Macaca fascicularis OTUB1 – Ubiquitin thioesterase

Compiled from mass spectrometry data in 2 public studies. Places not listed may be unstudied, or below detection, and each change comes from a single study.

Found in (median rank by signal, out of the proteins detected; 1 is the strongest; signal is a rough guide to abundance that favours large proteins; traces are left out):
- cerebral cortex — rank 410 of 5300 (1 study)
- spinal cord — rank 560 of 5200 (1 study)

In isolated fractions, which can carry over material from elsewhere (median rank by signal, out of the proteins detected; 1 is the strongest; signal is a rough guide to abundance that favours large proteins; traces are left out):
- cerebral cortex, synaptosomes — rank 470 of 7900 (1 study)